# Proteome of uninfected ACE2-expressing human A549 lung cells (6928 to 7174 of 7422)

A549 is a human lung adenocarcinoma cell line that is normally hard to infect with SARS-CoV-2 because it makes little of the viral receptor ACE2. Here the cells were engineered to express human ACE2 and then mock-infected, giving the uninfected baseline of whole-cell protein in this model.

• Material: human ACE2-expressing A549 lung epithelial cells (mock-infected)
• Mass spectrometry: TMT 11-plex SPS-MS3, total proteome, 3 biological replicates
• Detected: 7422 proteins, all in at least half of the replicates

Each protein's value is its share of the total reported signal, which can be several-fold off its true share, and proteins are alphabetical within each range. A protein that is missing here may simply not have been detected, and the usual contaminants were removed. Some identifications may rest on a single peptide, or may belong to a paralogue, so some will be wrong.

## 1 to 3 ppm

| gene | protein id | name |
| --- | --- | --- |
| ACD | Q96AP0 | Adrenocortical dysplasia protein homolog |
| ACSL6 | Q9UKU0 | Long-chain-fatty-acid--CoA ligase 6 |
| ACTR6 | Q9GZN1 | Actin-related protein 6 |
| ADCY3 | O60266 | Adenylate cyclase type 3 |
| ADPRH | P54922 | ADP-ribosylhydrolase ARH1 |
| ALOX5 | P09917 | Polyunsaturated fatty acid 5-lipoxygenase |
| ANKRD13A | Q8IZ07 | Ankyrin repeat domain-containing protein 13A |
| ANKRD39 | Q53RE8 | Ankyrin repeat domain-containing protein 39 |
| ANKS1B | Q7Z6G8 | Ankyrin repeat and sterile alpha motif domain-containing protein 1B |
| AP1S3 | Q96PC3 | AP-1 complex subunit sigma-3 |
| ARF3 | P61204 | ADP-ribosylation factor 3 |
| ARHGAP10 | A1A4S6 | Rho GTPase-activating protein 10 |
| ARHGAP27 | Q6ZUM4 | Rho GTPase-activating protein 27 |
| ARHGDIB | P52566 | Rho GDP-dissociation inhibitor 2 |
| ARHGEF5 | Q12774 | Rho guanine nucleotide exchange factor 5 |
| ARID3B | Q8IVW6 | AT-rich interactive domain-containing protein 3B |
| ASCL2 | Q99929 | Achaete-scute homolog 2 |
| ATG4C | Q96DT6 | Cysteine protease ATG4C |
| B3GALT6 | Q96L58 | Beta-1,3-galactosyltransferase 6 |
| BBC3 | Q9BXH1 | Bcl-2-binding component 3, isoforms 1/2 |
| BCAT1 | P54687 | Branched-chain-amino-acid aminotransferase, cytosolic |
| BCL7C | Q8WUZ0 | B-cell CLL/lymphoma 7 protein family member C |
| BEND3 | Q5T5X7 | BEN domain-containing protein 3 |
| BET1L | Q9NYM9 | BET1-like protein |
| BMAL1 | O00327 | Basic helix-loop-helix ARNT-like protein 1 |
| BTBD10 | Q9BSF8 | BTB/POZ domain-containing protein 10 |
| BUD13 | Q9BRD0 | BUD13 homolog |
| C1orf52 | Q8N6N3 | UPF0690 protein C1orf52 |
| C1QTNF6 | Q9BXI9 | Complement C1q tumor necrosis factor-related protein 6 |
| C2CD2L | O14523 | Phospholipid transfer protein C2CD2L |
| C2orf69 | Q8N8R5 | Mitochondrial protein C2orf69 |
| CAB39L | Q9H9S4 | Calcium-binding protein 39-like |
| CAMKK1 | Q8N5S9 | Calcium/calmodulin-dependent protein kinase kinase 1 |
| CAPN10 | Q9HC96 | Calpain-10 |
| CARD11 | Q9BXL7 | Caspase recruitment domain-containing protein 11 |
| CBS | P35520 | Cystathionine beta-synthase |
| CCDC7 | Q96M83 | Coiled-coil domain-containing protein 7 |
| CCN2 | P29279 | CCN family member 2 |
| CD320 | Q9NPF0 | CD320 antigen |
| CDC25C | P30307 | M-phase inducer phosphatase 3 |
| CDC42EP1 | Q00587 | Cdc42 effector protein 1 |
| CDCA3 | Q99618 | Cell division cycle-associated protein 3 |
| CENPQ | Q7L2Z9 | Centromere protein Q |
| CEP57L1 | Q8IYX8 | Centrosomal protein CEP57L1 |
| CHFR | Q96EP1 | E3 ubiquitin-protein ligase CHFR |
| CKAP2L | Q8IYA6 | Cytoskeleton-associated protein 2-like |
| CLCN3 | P51790 | H(+)/Cl(-) exchange transporter 3 |
| CLK1 | P49759 | Dual specificity protein kinase CLK1 |
| CLOCK | O15516 | Circadian locomoter output cycles protein kaput |
| COL6A1 | P12109 | Collagen alpha-1(VI) chain |
| CREBZF | Q9NS37 | CREB/ATF bZIP transcription factor |
| CRTC2 | Q53ET0 | CREB-regulated transcription coactivator 2 |
| CSPP1 | Q1MSJ5 | Centrosome and spindle pole-associated protein 1 |
| CTU1 | Q7Z7A3 | Cytoplasmic tRNA 2-thiolation protein 1 |
| DENND4B | O75064 | DENN domain-containing protein 4B |
| DGKB | Q9Y6T7 | Diacylglycerol kinase beta |
| DPCD | Q9BVM2 | Protein DPCD |
| DSCC1 | Q9BVC3 | Sister chromatid cohesion protein DCC1 |
| DTL | Q9NZJ0 | Denticleless protein homolog |
| DTNA | Q9Y4J8 | Dystrobrevin alpha |
| DTWD2 | Q8NBA8 | tRNA-uridine aminocarboxypropyltransferase 2 |
| DYRK1B | Q9Y463 | Dual specificity tyrosine-phosphorylation-regulated kinase 1B |
| EAF1 | Q96JC9 | ELL-associated factor 1 |
| EFNB2 | P52799 | Ephrin-B2 |
| ELF4 | Q99607 | ETS-related transcription factor Elf-4 |
| ENGASE | Q8NFI3 | Cytosolic endo-beta-N-acetylglucosaminidase |
| ESCO2 | Q56NI9 | N-acetyltransferase ESCO2 |
| ESRRA | P11474 | Steroid hormone receptor ERR1 |
| EXTL3 | O43909 | Exostosin-like 3 |
| FABP7 | O15540 | Fatty acid-binding protein, brain |
| FAM168B | A1KXE4 | Myelin-associated neurite-outgrowth inhibitor |
| FAM32A | Q9Y421 | Protein FAM32A |
| FAM76A | Q8TAV0 | Protein FAM76A |
| FBRS | Q9HAH7 | Probable fibrosin-1 |
| FCGBP | Q9Y6R7 | IgGFc-binding protein |
| FCHSD2 | O94868 | F-BAR and double SH3 domains protein 2 |
| FCRLB | Q6BAA4 | Fc receptor-like B |
| FNIP1 | Q8TF40 | Folliculin-interacting protein 1 |
| GAB1 | Q13480 | GRB2-associated-binding protein 1 |
| GALNT3 | Q14435 | Polypeptide N-acetylgalactosaminyltransferase 3 |
| GDPGP1 | Q6ZNW5 | GDP-D-glucose phosphorylase 1 |
| GFRA1 | P56159 | GDNF family receptor alpha-1 |
| GLYCTK | Q8IVS8 | Glycerate kinase |
| GNG2 | P59768 | Guanine nucleotide-binding protein G(I)/G(S)/G(O) subunit gamma-2 |
| GNPTAB | Q3T906 | N-acetylglucosamine-1-phosphotransferase subunits alpha/beta |
| GORASP1 | Q9BQQ3 | Golgi reassembly-stacking protein 1 |
| GPR39 | O43194 | G-protein coupled receptor 39 |
| GPRIN1 | Q7Z2K8 | G protein-regulated inducer of neurite outgrowth 1 |
| HECTD4 | Q9Y4D8 | Probable E3 ubiquitin-protein ligase HECTD4 |
| HECW1 | Q76N89 | E3 ubiquitin-protein ligase HECW1 |
| HGF | P14210 | Hepatocyte growth factor |
| HGFAC | Q04756 | Hepatocyte growth factor activator serine protease |
| HIVEP2 | P31629 | Transcription factor HIVEP2 |
| HMGCR | P04035 | 3-hydroxy-3-methylglutaryl-coenzyme A reductase |
| HNF1A | P20823 | Hepatocyte nuclear factor 1-alpha |
| HNMT | P50135 | Histamine N-methyltransferase |
| HPDL | Q96IR7 | 4-hydroxyphenylpyruvate dioxygenase-like protein |
| IFIT1 | P09914 | Antiviral innate immune response effector IFIT1 |
| INO80 | Q9ULG1 | Chromatin-remodeling ATPase INO80 |
| ITFG2 | Q969R8 | KICSTOR complex protein ITFG2 |
| JCAD | Q9P266 | Junctional cadherin 5-associated protein |
| KDM3A | Q9Y4C1 | Lysine-specific demethylase 3A |
| KIAA0513 | O60268 | Uncharacterized protein KIAA0513 |
| KLHL20 | Q9Y2M5 | Kelch-like protein 20 |
| KLHL36 | Q8N4N3 | Kelch-like protein 36 |
| KRIT1 | O00522 | Krev interaction trapped protein 1 |
| KXD1 | Q9BQD3 | KxDL motif-containing protein 1 |
| KYAT1 | Q16773 | Kynurenine--oxoglutarate transaminase 1 |
| L1CAM | P32004 | Neural cell adhesion molecule L1 |
| LAD1 | O00515 | Ladinin-1 |
| LARP6 | Q9BRS8 | La-related protein 6 |
| LGALS2 | P05162 | Galectin-2 |
| LIN54 | Q6MZP7 | Protein lin-54 homolog |
| LRRC45 | Q96CN5 | Leucine-rich repeat-containing protein 45 |
| LSAMP | Q13449 | Limbic system-associated membrane protein |
| LTBP1 | Q14766 | Latent-transforming growth factor beta-binding protein 1 |
| LTBP3 | Q9NS15 | Latent-transforming growth factor beta-binding protein 3 |
| MCM9 | Q9NXL9 | DNA helicase MCM9 |
| MED13L | Q71F56 | Mediator of RNA polymerase II transcription subunit 13-like |
| MED16 | Q9Y2X0 | Mediator of RNA polymerase II transcription subunit 16 |
| MED31 | Q9Y3C7 | Mediator of RNA polymerase II transcription subunit 31 |
| MGAM | O43451 | Maltase-glucoamylase |
| MGAT4B | Q9UQ53 | Alpha-1,3-mannosyl-glycoprotein 4-beta-N-acetylglucosaminyltransferase B |
| MICB | Q29980 | MHC class I polypeptide-related sequence B |
| MIPOL1 | Q8TD10 | Mirror-image polydactyly gene 1 protein |
| MIS18BP1 | Q6P0N0 | Mis18-binding protein 1 |
| MISP3 | Q96FF7 | Uncharacterized protein MISP3 |
| MLX | Q9UH92 | Max-like protein X |
| MRFAP1 | Q9Y605 | MORF4 family-associated protein 1 |
| MRPS24 | Q96EL2 | Small ribosomal subunit protein uS3m |
| MTF2 | Q9Y483 | Metal-response element-binding transcription factor 2 |
| MTFR2 | Q6P444 | Mitochondrial fission regulator 2 |
| MTX3 | Q5HYI7 | Metaxin-3 |
| MYO5B | Q9ULV0 | Unconventional myosin-Vb |
| NAT9 | Q9BTE0 | Alpha/beta-tubulin-N-acetyltransferase 9 |
| NCOA1 | Q15788 | Nuclear receptor coactivator 1 |
| NDFIP2 | Q9NV92 | NEDD4 family-interacting protein 2 |
| NEDD9 | Q14511 | Enhancer of filamentation 1 |
| NFYB | P25208 | Nuclear transcription factor Y subunit beta |
| NHSL1 | Q5SYE7 | NHS-like protein 1 |
| NOTCH3 | Q9UM47 | Neurogenic locus notch homolog protein 3 |
| NPY4R | P50391 | Neuropeptide Y receptor type 4 |
| NRXN3 | Q9Y4C0 | Neurexin-3 |
| NTHL1 | P78549 | Endonuclease III-like protein 1 |
| OSBPL6 | Q9BZF3 | Oxysterol-binding protein-related protein 6 |
| OSTC | Q9NRP0 | Oligosaccharyltransferase complex subunit OSTC |
| P0DOX7 | P0DOX7 | Immunoglobulin kappa light chain |
| P3H2 | Q8IVL5 | Prolyl 3-hydroxylase 2 |
| PCDHA9 | Q9Y5H5 | Protocadherin alpha-9 |
| PCGF5 | Q86SE9 | Polycomb group RING finger protein 5 |
| PCSK1N | Q9UHG2 | ProSAAS |
| PDCD2 | Q16342 | Programmed cell death protein 2 |
| PERP | Q96FX8 | p53 apoptosis effector related to PMP-22 |
| PKD2L1 | Q9P0L9 | Polycystin-2-like protein 1 |
| PKIG | Q9Y2B9 | cAMP-dependent protein kinase inhibitor gamma |
| PLCXD1 | Q9NUJ7 | PI-PLC X domain-containing protein 1 |
| PLEK2 | Q9NYT0 | Pleckstrin-2 |
| PLPP3 | O14495 | Phospholipid phosphatase 3 |
| POLG2 | Q9UHN1 | DNA polymerase subunit gamma-2 |
| POLR3E | Q9NVU0 | DNA-directed RNA polymerase III subunit RPC5 |
| PROSER1 | Q86XN7 | Proline and serine-rich protein 1 |
| PTPN18 | Q99952 | Tyrosine-protein phosphatase non-receptor type 18 |
| PUS3 | Q9BZE2 | tRNA pseudouridine(38/39) synthase |
| R3HCC1L | Q7Z5L2 | Coiled-coil domain-containing protein R3HCC1L |
| RAB25 | P57735 | Ras-related protein Rab-25 |
| RAB30 | Q15771 | Ras-related protein Rab-30 |
| RAC3 | P60763 | Ras-related C3 botulinum toxin substrate 3 |
| RBMXL1 | Q96E39 | RNA binding motif protein, X-linked-like-1 |
| RC3H1 | Q5TC82 | Roquin-1 |
| REEP6 | Q96HR9 | Receptor expression-enhancing protein 6 |
| RGP1 | Q92546 | RAB6A-GEF complex partner protein 2 |
| RIPOR1 | Q6ZS17 | Rho family-interacting cell polarization regulator 1 |
| RPTN | Q6XPR3 | Repetin |
| RRN3 | Q9NYV6 | RNA polymerase I-specific transcription initiation factor RRN3 |
| RTL8C | A6ZKI3 | Retrotransposon Gag-like protein 8C |
| RUFY3 | Q7L099 | Protein RUFY3 |
| SCAP | Q12770 | Sterol regulatory element-binding protein cleavage-activating protein |
| SCLT1 | Q96NL6 | Sodium channel and clathrin linker 1 |
| SECISBP2 | Q96T21 | Selenocysteine insertion sequence-binding protein 2 |
| SELENOK | Q9Y6D0 | Selenoprotein K |
| SEMA4C | Q9C0C4 | Semaphorin-4C |
| SH3PXD2A | Q5TCZ1 | SH3 and PX domain-containing protein 2A |
| SH3RF2 | Q8TEC5 | E3 ubiquitin-protein ligase SH3RF2 |
| SINHCAF | Q9NP50 | SIN3-HDAC complex-associated factor |
| SLC17A5 | Q9NRA2 | Sialin |
| SLC35F2 | Q8IXU6 | Solute carrier family 35 member F2 |
| SLC37A4 | O43826 | Glucose-6-phosphate exchanger SLC37A4 |
| SLC47A1 | Q96FL8 | Multidrug and toxin extrusion protein 1 |
| SLC5A6 | Q9Y289 | Sodium-dependent multivitamin transporter |
| SLC7A2 | P52569 | Cationic amino acid transporter 2 |
| SMCR8 | Q8TEV9 | Guanine nucleotide exchange protein SMCR8 |
| SMIM7 | Q9BQ49 | Small integral membrane protein 7 |
| SRF | P11831 | Serum response factor |
| SS18L2 | Q9UHA2 | SS18-like protein 2 |
| STK32C | Q86UX6 | Serine/threonine-protein kinase 32C |
| STRA6 | Q9BX79 | Receptor for retinol uptake STRA6 |
| SUFU | Q9UMX1 | Suppressor of fused homolog |
| TATDN3 | Q17R31 | Deoxyribonuclease TATDN3 |
| TBC1D7 | Q9P0N9 | TBC1 domain family member 7 |
| TBCK | Q8TEA7 | TBC domain-containing protein kinase-like protein |
| TDRP | Q86YL5 | Testis development-related protein |
| TEX2 | Q8IWB9 | Testis-expressed protein 2 |
| TFDP1 | Q14186 | Transcription factor Dp-1 |
| TM2D1 | Q9BX74 | TM2 domain-containing protein 1 |
| TM7SF2 | O76062 | Delta(14)-sterol reductase TM7SF2 |
| TMEM222 | Q9H0R3 | Transmembrane protein 222 |
| TMEM53 | Q6P2H8 | Transmembrane protein 53 |
| TMEM94 | Q12767 | Transmembrane protein 94 |
| TNFRSF10A | O00220 | Tumor necrosis factor receptor superfamily member 10A |
| TOR3A | Q9H497 | Torsin-3A |
| TRAF7 | Q6Q0C0 | E3 ubiquitin-protein ligase TRAF7 |
| TRAM2 | Q15035 | Translocating chain-associated membrane protein 2 |
| TRIM22 | Q8IYM9 | E3 ubiquitin-protein ligase TRIM22 |
| TRIM37 | O94972 | E3 ubiquitin-protein ligase TRIM37 |
| TRPM6 | Q9BX84 | Transient receptor potential cation channel subfamily M member 6 |
| TUBAL3 | A6NHL2 | Tubulin alpha chain-like 3 |
| TUSC1 | Q2TAM9 | Tumor suppressor candidate gene 1 protein |
| TXNDC16 | Q9P2K2 | Thioredoxin domain-containing protein 16 |
| TXNL4B | Q9NX01 | Thioredoxin-like protein 4B |
| TYW5 | A2RUC4 | tRNA wybutosine-synthesizing protein 5 |
| UBTD2 | Q8WUN7 | Ubiquitin domain-containing protein 2 |
| ULK3 | Q6PHR2 | Serine/threonine-protein kinase ULK3 |
| UNC45B | Q8IWX7 | Protein unc-45 homolog B |
| UNG | P13051 | Uracil-DNA glycosylase |
| UPF3A | Q9H1J1 | Regulator of nonsense transcripts 3A |
| USP1 | O94782 | Ubiquitin carboxyl-terminal hydrolase 1 |
| UVRAG | Q9P2Y5 | UV radiation resistance-associated gene protein |
| VAMP8 | Q9BV40 | Vesicle-associated membrane protein 8 |
| VMA21 | Q3ZAQ7 | Vacuolar ATPase assembly integral membrane protein VMA21 |
| VOPP1 | Q96AW1 | WW domain binding protein VOPP1 |
| VPS13D | Q5THJ4 | Intermembrane lipid transfer protein VPS13D |
| WARS2 | Q9UGM6 | Tryptophan--tRNA ligase, mitochondrial |
| WDFY3 | Q8IZQ1 | WD repeat and FYVE domain-containing protein 3 |
| WDR59 | Q6PJI9 | GATOR2 complex protein WDR59 |
| WDR7 | Q9Y4E6 | WD repeat-containing protein 7 |
| WDSUB1 | Q8N9V3 | WD repeat, SAM and U-box domain-containing protein 1 |
| WDTC1 | Q8N5D0 | WD and tetratricopeptide repeats protein 1 |
| WRAP73 | Q9P2S5 | WD repeat-containing protein WRAP73 |
| XYLT2 | Q9H1B5 | Xylosyltransferase 2 |
| ZDHHC4 | Q9NPG8 | Palmitoyltransferase ZDHHC4 |
| ZNF106 | Q9H2Y7 | Zinc finger protein 106 |
| ZNF131 | P52739 | Zinc finger protein 131 |
| ZNF292 | O60281 | Zinc finger protein 292 |
| ZNF417 | Q8TAU3 | Zinc finger protein 417 |
| ZNF597 | Q96LX8 | Zinc finger protein 597 |
| ZNF629 | Q9UEG4 | Zinc finger protein 629 |
| ZNHIT6 | Q9NWK9 | Box C/D snoRNA protein 1 |